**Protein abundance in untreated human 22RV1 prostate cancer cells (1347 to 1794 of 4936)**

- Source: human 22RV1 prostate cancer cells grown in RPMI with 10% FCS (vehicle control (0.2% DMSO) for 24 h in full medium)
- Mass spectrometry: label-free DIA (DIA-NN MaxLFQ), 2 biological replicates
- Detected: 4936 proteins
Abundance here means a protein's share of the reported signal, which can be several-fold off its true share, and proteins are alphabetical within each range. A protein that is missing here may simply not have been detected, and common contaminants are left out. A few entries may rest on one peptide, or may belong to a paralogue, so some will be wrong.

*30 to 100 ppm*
- ABHD12 Lysophosphatidylserine lipase ABHD12
- ABRACL Costars family protein ABRACL
- ACBD5 Acyl-CoA-binding domain-containing protein 5
- ACOT13 Acyl-coenzyme A thioesterase 13
- ADAM9 Disintegrin and metalloproteinase domain-containing protein 9
- ADAR Double-stranded RNA-specific adenosine deaminase
- ADK Adenosine kinase
- ADPRS ADP-ribosylhydrolase ARH3
- ADSS2 Adenylosuccinate synthetase isozyme 2
- AGK Acylglycerol kinase, mitochondrial
- AKR7A2 Aflatoxin B1 aldehyde reductase member 2
- ALDH1A3 Retinaldehyde dehydrogenase 3
- AMY1A Alpha-amylase 1
- ANKHD1 Ankyrin repeat and KH domain-containing protein 1
- AP1B1 AP-1 complex subunit beta-1
- AP2A1 AP-2 complex subunit alpha-1
- AR Androgen receptor
- ARAF Serine/threonine-protein kinase A-Raf
- ARF5 ADP-ribosylation factor 5
- ARFGAP2 ADP-ribosylation factor GTPase-activating protein 2
- ARFGAP3 ADP-ribosylation factor GTPase-activating protein 3
- ARL2BP ADP-ribosylation factor-like protein 2-binding protein
- ARMC1 Armadillo repeat-containing protein 1
- ARPC2 Actin-related protein 2/3 complex subunit 2
- ARPIN Arpin
- ASB9 Ankyrin repeat and SOCS box protein 9
- ASF1B Histone chaperone ASF1B
- ATAD1 Outer mitochondrial transmembrane helix translocase
- ATG12 Ubiquitin-like protein ATG12
- ATL3 Atlastin-3
- ATP13A1 Endoplasmic reticulum transmembrane helix translocase
- ATP1A1 Sodium/potassium-transporting ATPase subunit alpha-1
- ATP2A2 Sarcoplasmic/endoplasmic reticulum calcium ATPase 2
- ATP6AP1 V-type proton ATPase subunit S1
- ATP6AP2 Renin receptor
- ATP6V1C1 V-type proton ATPase subunit C 1
- ATP6V1G1 V-type proton ATPase subunit G 1
- ATXN2 Ataxin-2
- BAG2 BAG family molecular chaperone regulator 2
- BCAM Basal cell adhesion molecule
- BCAT2 Branched-chain-amino-acid aminotransferase, mitochondrial
- BCL9L B-cell CLL/lymphoma 9-like protein
- BET1 BET1 homolog
- BLVRA Biliverdin reductase A
- BNIP1 Vesicle transport protein SEC20
- BORCS6 BLOC-1-related complex subunit 6
- BPNT2 Golgi-resident adenosine 3',5'-bisphosphate 3'-phosphatase
- BZW1 eIF5-mimic protein 2
- C4A Complement C4-A
- C5orf22 UPF0489 protein C5orf22
- C9orf78 Splicing factor C9orf78
- CAB39 Calcium-binding protein 39
- CAB39L Calcium-binding protein 39-like
- CALD1 Caldesmon
- CAP1 Adenylyl cyclase-associated protein 1
- CAPN1 Calpain-1 catalytic subunit
- CAPNS2 Calpain small subunit 2
- CASP3 Caspase-3
- CC2D1A Coiled-coil and C2 domain-containing protein 1A
- CCDC167 Coiled-coil domain-containing protein 167
- CCDC47 PAT complex subunit CCDC47
- CCDC51 Mitochondrial potassium channel
- CCDC88B Coiled-coil domain-containing protein 88B
- CCNB1 G2/mitotic-specific cyclin-B1
- CD276 CD276 antigen
- CD44 CD44 antigen
- CDC34 Ubiquitin-conjugating enzyme E2 R1
- CDC5L Cell division cycle 5-like protein
- CDK19 Cyclin-dependent kinase 19
- CDK5RAP3 CDK5 regulatory subunit-associated protein 3
- CENPH Centromere protein H
- CIMAP1A Ciliary microtubule associated protein 1A
- CLTCL1 Clathrin heavy chain 2
- COL3A1 Collagen alpha-1(III) chain
- COMMD3 COMM domain-containing protein 3
- COMP Cartilage oligomeric matrix protein
- COPA Coatomer subunit alpha
- COPB2 Coatomer subunit beta'
- COPS3 COP9 signalosome complex subunit 3
- COPS7A COP9 signalosome complex subunit 7a
- COQ4 Ubiquinone biosynthesis protein COQ4 homolog, mitochondrial
- COTL1 Coactosin-like protein
- CPE Carboxypeptidase E
- CPNE3 Copine-3
- CPT2 Carnitine O-palmitoyltransferase 2, mitochondrial
- CRELD1 Protein disulfide isomerase CRELD1
- CRYAA Alpha-crystallin A chain
- CSDE1 Cold shock domain-containing protein E1
- CSNK2A1 Casein kinase II subunit alpha
- CST6 Cystatin-M
- CSTB Cystatin-B
- CTDSPL2 CTD small phosphatase-like protein 2
- CTNNA2 Catenin alpha-2
- CTPS1 CTP synthase 1
- CUL5 Cullin-5
- CUTA Protein CutA
- CWC15 Spliceosome-associated protein CWC15 homolog
- CYP51A1 Lanosterol 14-alpha demethylase
- DARS1 Aspartate--tRNA ligase, cytoplasmic
- DARS2 Aspartate--tRNA ligase, mitochondrial
- DCTN3 Dynactin subunit 3
- DDX1 ATP-dependent RNA helicase DDX1
- DDX18 ATP-dependent RNA helicase DDX18
- DDX39A ATP-dependent RNA helicase DDX39A
- DDX6 Probable ATP-dependent RNA helicase DDX6
- DHCR7 7-dehydrocholesterol reductase
- DHPS Deoxyhypusine synthase
- DHX15 ATP-dependent RNA helicase DHX15
- DHX30 ATP-dependent RNA helicase DHX30
- DIAPH1 Protein diaphanous homolog 1
- DMAC1 Distal membrane-arm assembly complex protein 1
- DMAC2 Distal membrane-arm assembly complex protein 2
- DMKN Dermokine
- DNASE2 Deoxyribonuclease-2-alpha
- DNM2 Dynamin-2
- DNMT1 DNA (cytosine-5)-methyltransferase 1
- DOHH Deoxyhypusine hydroxylase
- DSG2 Desmoglein-2
- DTD1 D-aminoacyl-tRNA deacylase 1
- DYNC1H1 Cytoplasmic dynein 1 heavy chain 1
- DYNC1LI1 Cytoplasmic dynein 1 light intermediate chain 1
- EBAG9 Receptor-binding cancer antigen expressed on SiSo cells
- ECPAS Proteasome adapter and scaffold protein ECM29
- ECSIT Evolutionarily conserved signaling intermediate in Toll pathway, mitochondrial
- EDC3 Enhancer of mRNA-decapping protein 3
- EDF1 Endothelial differentiation-related factor 1
- EHD1 EH domain-containing protein 1
- EIF2S3 Eukaryotic translation initiation factor 2 subunit 3
- EIF3D Eukaryotic translation initiation factor 3 subunit D
- EIF3L Eukaryotic translation initiation factor 3 subunit L
- EIF4A3 Eukaryotic initiation factor 4A-III
- EIF4EBP1 Eukaryotic translation initiation factor 4E-binding protein 1
- EIF4G2 Eukaryotic translation initiation factor 4 gamma 2
- EIF5 Eukaryotic translation initiation factor 5
- ELP1 Elongator complex protein 1
- EMC7 Endoplasmic reticulum membrane protein complex subunit 7
- EML6 Echinoderm microtubule-associated protein-like 6
- ENSA Alpha-endosulfine
- EPHA2 Ephrin type-A receptor 2
- ERG28 Ergosterol biosynthetic protein 28 homolog
- ERI3 ERI1 exoribonuclease 3
- ETF1 Eukaryotic peptide chain release factor subunit 1
- EXOSC10 Exosome complex component 10
- FAH Fumarylacetoacetase
- FAM177A1 Protein FAM177A1
- FARSB Phenylalanine--tRNA ligase beta subunit
- FDXR NADPH:adrenodoxin oxidoreductase, mitochondrial
- FILIP1 Filamin-A-interacting protein 1
- FTO Alpha-ketoglutarate-dependent dioxygenase FTO
- FXR1 RNA-binding protein FXR1
- FXR2 RNA-binding protein FXR2
- GAR1 H/ACA ribonucleoprotein complex subunit 1
- GCDH Glutaryl-CoA dehydrogenase, mitochondrial
- GCHFR GTP cyclohydrolase 1 feedback regulatory protein
- GEMIN2 Gem-associated protein 2
- GFM1 Elongation factor G, mitochondrial
- GFUS GDP-L-fucose synthase
- GGPS1 Geranylgeranyl pyrophosphate synthase
- GID8 Glucose-induced degradation protein 8 homolog
- GIT1 ARF GTPase-activating protein GIT1
- GLS Glutaminase kidney isoform, mitochondrial
- GMPS GMP synthase [glutamine-hydrolyzing]
- GNAI2 Guanine nucleotide-binding protein G(i) subunit alpha-2
- GNPNAT1 Glucosamine 6-phosphate N-acetyltransferase
- GOLM1 Golgi membrane protein 1
- GOLM2 Protein GOLM2
- GOLPH3L Golgi phosphoprotein 3-like
- GPS1 COP9 signalosome complex subunit 1
- GRB2 Growth factor receptor-bound protein 2
- GRHPR Glyoxylate reductase/hydroxypyruvate reductase
- GSDMD Gasdermin-D
- GSS Glutathione synthetase
- GSTP1 Glutathione S-transferase P
- GSTZ1 Maleylacetoacetate isomerase
- GTPBP1 GTP-binding protein 1
- GUK1 Guanylate kinase
- H3-4 Histone H3.1t
- HAL Histidine ammonia-lyase
- HAS1 Hyaluronan synthase 1
- HDLBP Vigilin
- HIKESHI Protein Hikeshi
- HMBS Porphobilinogen deaminase
- HMGCL Hydroxymethylglutaryl-CoA lyase, mitochondrial
- HMGCS1 Hydroxymethylglutaryl-CoA synthase, cytoplasmic
- HNRNPUL1 Heterogeneous nuclear ribonucleoprotein U-like protein 1
- HS1BP3 HCLS1-binding protein 3
- HSPA4L Heat shock 70 kDa protein 4L
- IGF2BP3 Insulin-like growth factor 2 mRNA-binding protein 3
- IMPA1 Inositol monophosphatase 1
- IMPA2 Inositol monophosphatase 2
- IPO4 Importin-4
- IRF2BP2 Interferon regulatory factor 2-binding protein 2
- ISY1 Pre-mRNA-splicing factor ISY1 homolog
- IVD Isovaleryl-CoA dehydrogenase, mitochondrial
- KARS1 Lysine--tRNA ligase
- KCMF1 E3 ubiquitin-protein ligase KCMF1
- KGD4 Alpha-ketoglutarate dehydrogenase component 4
- KIF22 Kinesin-like protein KIF22
- KPNA3 Importin subunit alpha-4
- KRT7 Keratin, type II cytoskeletal 7
- LACTB2 Endoribonuclease LACTB2
- LAD1 Ladinin-1
- LANCL1 Glutathione S-transferase LANCL1
- LAP3 Cytosol aminopeptidase
- LARP1 La-related protein 1
- LEMD2 LEM domain-containing protein 2
- LETM1 Mitochondrial proton/calcium exchanger protein
- LIMD1 LIM domain-containing protein 1
- LIN7A Protein lin-7 homolog A
- LMNB2 Lamin-B2
- LNPK Endoplasmic reticulum junction formation protein lunapark
- LONP1 Lon protease homolog, mitochondrial
- LRRFIP1 Leucine-rich repeat flightless-interacting protein 1
- LSM4 U6 snRNA-associated Sm-like protein LSm4
- LSM7 U6 snRNA-associated Sm-like protein LSm7
- MAGED2 Melanoma-associated antigen D2
- MAN2B1 Lysosomal alpha-mannosidase
- MAOA Amine oxidase [flavin-containing] A
- MAP2K2 Dual specificity mitogen-activated protein kinase kinase 2
- MAP3K3 Mitogen-activated protein kinase kinase kinase 3
- MBD3 Methyl-CpG-binding domain protein 3
- MCM7 DNA replication licensing factor MCM7
- MCMBP Mini-chromosome maintenance complex-binding protein
- MDC1 Mediator of DNA damage checkpoint protein 1
- MDP1 Magnesium-dependent phosphatase 1
- ME1 NADP-dependent malic enzyme
- Mgu Uroporphyrinogen-III synthase
- MIA2 Melanoma inhibitory activity protein 2
- MINPP1 Multiple inositol polyphosphate phosphatase 1
- MORF4L1 Mortality factor 4-like protein 1
- MRPL14 Large ribosomal subunit protein uL14m
- MRPL16 Large ribosomal subunit protein uL16m
- MRPL27 Large ribosomal subunit protein bL27m
- MRPS25 Small ribosomal subunit protein mS25
- MRPS27 Small ribosomal subunit protein mS27
- MRPS28 Small ribosomal subunit protein bS1m
- MRPS35 Small ribosomal subunit protein mS35
- MRPS7 Small ribosomal subunit protein uS7m
- MSRB2 Methionine-R-sulfoxide reductase B2, mitochondrial
- MTFR1 Mitochondrial fission regulator 1
- MTX1 Metaxin-1
- MTX2 Metaxin-2
- MYEF2 Myelin expression factor 2
- NAA15 N-alpha-acetyltransferase 15, NatA auxiliary subunit
- NAA50 N-alpha-acetyltransferase 50
- NANS N-acetylneuraminate-9-phosphate synthase
- NCAPD2 Condensin complex subunit 1
- NCCRP1 F-box only protein 50
- NCL Nucleolin
- NDRG1 Protein NDRG1
- NDUFA10 NADH dehydrogenase [ubiquinone] 1 alpha subcomplex subunit 10, mitochondrial
- NDUFA12 NADH dehydrogenase [ubiquinone] 1 alpha subcomplex subunit 12
- NDUFA6 NADH dehydrogenase [ubiquinone] 1 alpha subcomplex subunit 6
- NDUFB5 NADH dehydrogenase [ubiquinone] 1 beta subcomplex subunit 5, mitochondrial
- NDUFS7 NADH dehydrogenase [ubiquinone] iron-sulfur protein 7, mitochondrial
- NEB Nebulin
- NENF Neudesin
- NFU1 NFU1 iron-sulfur cluster scaffold homolog, mitochondrial
- NIT2 Omega-amidase NIT2
- NOA1 Nitric oxide-associated protein 1
- NOL7 U3 small nucleolar RNA-associated protein NOL7
- NOP56 Nucleolar protein 56
- NSMCE3 Non-structural maintenance of chromosomes element 3 homolog
- NT5C2 Cytosolic purine 5'-nucleotidase
- NT5DC1 5'-nucleotidase domain-containing protein 1
- NTMT1 N-terminal Xaa-Pro-Lys N-methyltransferase 1
- NUBP1 Cytosolic Fe-S cluster assembly factor NUBP1
- NUDCD3 NudC domain-containing protein 3
- NUDT9 ADP-ribose pyrophosphatase, mitochondrial
- NUFIP2 FMR1-interacting protein NUFIP2
- OBSL1 Obscurin-like protein 1
- OLA1 Obg-like ATPase 1
- P4HA1 Prolyl 4-hydroxylase subunit alpha-1
- P4HA2 Prolyl 4-hydroxylase subunit alpha-2
- PABPN1 Polyadenylate-binding protein 2
- PACSIN1 Protein kinase C and casein kinase substrate in neurons protein 1
- PARD3 Partitioning defective 3 homolog
- PATL1 Protein PAT1 homolog 1
- PDHA1 Pyruvate dehydrogenase E1 component subunit alpha, somatic form, mitochondrial
- PDHB Pyruvate dehydrogenase E1 component subunit beta, mitochondrial
- PDS5A Sister chromatid cohesion protein PDS5 homolog A
- PDXDC1 Pyridoxal-dependent decarboxylase domain-containing protein 1
- PEG10 Retrotransposon-derived protein PEG10
- PFDN6 Prefoldin subunit 6
- PGM1 Phosphoglucomutase-1
- PGM2 Phosphopentomutase
- PICALM Phosphatidylinositol-binding clathrin assembly protein
- PIGR Polymeric immunoglobulin receptor
- PIN4 Peptidyl-prolyl cis-trans isomerase NIMA-interacting 4
- PIP4K2C Phosphatidylinositol 5-phosphate 4-kinase type-2 gamma
- PITPNA Phosphatidylinositol transfer protein alpha isoform
- PITPNB Phosphatidylinositol transfer protein beta isoform
- PML Protein PML
- PMPCA Mitochondrial-processing peptidase subunit alpha
- POFUT1 GDP-fucose protein O-fucosyltransferase 1
- POGLUT3 Protein O-glucosyltransferase 3
- POLR2C DNA-directed RNA polymerase II subunit RPB3
- PPP1CA Serine/threonine-protein phosphatase PP1-alpha catalytic subunit
- PPP1CB Serine/threonine-protein phosphatase PP1-beta catalytic subunit
- PPP1R10 Serine/threonine-protein phosphatase 1 regulatory subunit 10
- PPP1R14B Protein phosphatase 1 regulatory subunit 14B
- PPP1R2 Protein phosphatase inhibitor 2
- PPP3R1 Calcineurin subunit B type 1
- PPP4R2 Serine/threonine-protein phosphatase 4 regulatory subunit 2
- PRCC Proline-rich protein PRCC
- PRCP Lysosomal Pro-X carboxypeptidase
- PRDX4 Peroxiredoxin-4
- PRKAR2A cAMP-dependent protein kinase type II-alpha regulatory subunit
- PRMT5 Protein arginine N-methyltransferase 5
- PRPF3 U4/U6 small nuclear ribonucleoprotein Prp3
- PRPF6 Pre-mRNA-processing factor 6
- PRPF8 Pre-mRNA-processing-splicing factor 8
- PRPS2 Ribose-phosphate pyrophosphokinase 2
- PRPSAP2 Phosphoribosyl pyrophosphate synthase-associated protein 2
- PSIP1 PC4 and SFRS1-interacting protein
- PSMD10 26S proteasome non-ATPase regulatory subunit 10
- PSMD11 26S proteasome non-ATPase regulatory subunit 11
- PSMD2 26S proteasome non-ATPase regulatory subunit 2
- PTGES Prostaglandin E synthase
- PTPN11 Tyrosine-protein phosphatase non-receptor type 11
- PUM2 Pumilio homolog 2
- PVR Poliovirus receptor
- PYCR1 Pyrroline-5-carboxylate reductase 1, mitochondrial
- PYCR2 Pyrroline-5-carboxylate reductase 2
- PYGL Glycogen phosphorylase, liver form
- QARS1 Glutamine--tRNA ligase
- QRICH1 Transcriptional regulator QRICH1
- RAB1A Ras-related protein Rab-1A
- RALA Ras-related protein Ral-A
- RALYL RNA-binding Raly-like protein
- RARS1 Arginine--tRNA ligase, cytoplasmic
- RBM10 RNA-binding protein 10
- RBM22 Pre-mRNA-splicing factor RBM22
- RCOR3 REST corepressor 3
- RNPEP Aminopeptidase B
- RPL34 Large ribosomal subunit protein eL34
- RPL35A Large ribosomal subunit protein eL33
- RPL37 Large ribosomal subunit protein eL37
- RPN2 Dolichyl-diphosphooligosaccharide--protein glycosyltransferase subunit 2
- RPRD2 Regulation of nuclear pre-mRNA domain-containing protein 2
- RRS1 Ribosome biogenesis regulatory protein homolog
- RUVBL2 RuvB-like 2
- RWDD1 RWD domain-containing protein 1
- S100A11 Protein S100-A11
- SAE1 SUMO-activating enzyme subunit 1
- SAP130 Histone deacetylase complex subunit SAP130
- SARS1 Serine--tRNA ligase, cytoplasmic
- SCAMP3 Secretory carrier-associated membrane protein 3
- SCD Stearoyl-CoA desaturase
- SCG3 Secretogranin-3
- SCGB1D1 Secretoglobin family 1D member 1
- SCGB1D2 Secretoglobin family 1D member 2
- SDSL Serine dehydratase-like
- SEC11A Signal peptidase complex catalytic subunit SEC11A
- SEC24B Protein transport protein Sec24B
- SEC61G Protein transport protein Sec61 subunit gamma
- SELENBP1 Methanethiol oxidase
- SEPTIN9 Septin-9
- SERPINA3 Alpha-1-antichymotrypsin
- SERPINB6 Serpin B6
- SFXN3 Sideroflexin-3
- SGSH N-sulphoglucosamine sulphohydrolase
- SH3KBP1 SH3 domain-containing kinase-binding protein 1
- SLC25A24 Mitochondrial adenyl nucleotide antiporter SLC25A24
- SMC4 Structural maintenance of chromosomes protein 4
- SMPDL3A Cyclic GMP-AMP phosphodiesterase SMPDL3A
- SNAP29 Synaptosomal-associated protein 29
- SNRPD1 Small nuclear ribonucleoprotein Sm D1
- SNRPF Small nuclear ribonucleoprotein F
- SNX2 Sorting nexin-2
- SPAG7 Sperm-associated antigen 7
- SPTBN1 Spectrin beta chain, non-erythrocytic 1
- SRP72 Signal recognition particle subunit SRP72
- SRP9 Signal recognition particle 9 kDa protein
- SRPRA Signal recognition particle receptor subunit alpha
- SRSF10 Serine/arginine-rich splicing factor 10
- SSR4 Translocon-associated protein subunit delta
- SSU72 RNA polymerase II subunit A C-terminal domain phosphatase SSU72
- STARD3NL STARD3 N-terminal-like protein
- STX10 Syntaxin-10
- STX4 Syntaxin-4
- SUCLG2 Succinate--CoA ligase [GDP-forming] subunit beta, mitochondrial
- SUGP1 SURP and G-patch domain-containing protein 1
- SUGT1 Protein SGT1 homolog
- SUMO1 Small ubiquitin-related modifier 1
- SUOX Sulfite oxidase, mitochondrial
- SYP Synaptophysin
- SYS1 Protein SYS1 homolog
- TAPBP Tapasin
- TARS1 Threonine--tRNA ligase 1, cytoplasmic
- TBX3 T-box transcription factor TBX3
- TCOF1 Treacle protein
- TDRD3 Tudor domain-containing protein 3
- TECR Very-long-chain enoyl-CoA reductase
- TFB2M Dimethyladenosine transferase 2, mitochondrial
- TFRC Transferrin receptor protein 1
- TIMM44 Mitochondrial import inner membrane translocase subunit TIM44
- TIMP1 Metalloproteinase inhibitor 1
- TIPRL TIP41-like protein
- TJP3 Tight junction protein ZO-3
- TKFC Triokinase/FMN cyclase
- TMEM33 Transmembrane protein 33
- TMEM43 Transmembrane protein 43
- TOMM40 Mitochondrial import receptor subunit TOM40 homolog
- TOP2B DNA topoisomerase 2-beta
- TOR1AIP2 Torsin-1A-interacting protein 2
- TPD52L1 Tumor protein D53
- TPM4 Tropomyosin alpha-4 chain
- TPPP3 Tubulin polymerization-promoting protein family member 3
- TREX1 Three-prime repair exonuclease 1
- TRIM36 E3 ubiquitin-protein ligase TRIM36
- TRIP11 Thyroid receptor-interacting protein 11
- TSC22D4 TSC22 domain family protein 4
- TUBB2B Tubulin beta-2B chain
- TUBB4A Tubulin beta-4A chain
- TWF1 Twinfilin-1
- TXN2 Thioredoxin, mitochondrial
- TXNRD1 Thioredoxin reductase 1, cytoplasmic
- UBE2D1 Ubiquitin-conjugating enzyme E2 D1
- UBE2G2 Ubiquitin-conjugating enzyme E2 G2
- UBE2J2 Ubiquitin-conjugating enzyme E2 J2
- UBL4A Ubiquitin-like protein 4A
- UBXN7 UBX domain-containing protein 7
- UNC119B Protein unc-119 homolog B
- USP8 Ubiquitin carboxyl-terminal hydrolase 8
- VAMP3 Vesicle-associated membrane protein 3
- VDAC3 Non-selective voltage-gated ion channel VDAC3
- VEZF1 Vascular endothelial zinc finger 1
- VPS26A Vacuolar protein sorting-associated protein 26A
- VPS29 Vacuolar protein sorting-associated protein 29
- VPS35 Vacuolar protein sorting-associated protein 35
- VPS37A Vacuolar protein sorting-associated protein 37A
- VPS4A Vacuolar protein sorting-associated protein 4A
- WARS1 Tryptophan--tRNA ligase, cytoplasmic
- WASH3P/WASH2P Putative WAS protein family homolog 3
- WIPF2 WAS/WASL-interacting protein family member 2
- WNK1 Serine/threonine-protein kinase WNK1
- XPOT Exportin-T
- YAP1 Transcriptional coactivator YAP1
- YARS1 Tyrosine--tRNA ligase, cytoplasmic
- YBX2 Y-box-binding protein 2
- YLPM1 YLP motif-containing protein 1
- YTHDF2 YTH domain-containing family protein 2
- ZBTB10 Zinc finger and BTB domain-containing protein 10
- ZC3HAV1 Zinc finger CCCH-type antiviral protein 1
- ZFR Zinc finger RNA-binding protein
- ZNF503 Zinc finger protein 503
- ZWINT Outer kinetochore KNL1 complex subunit ZWINT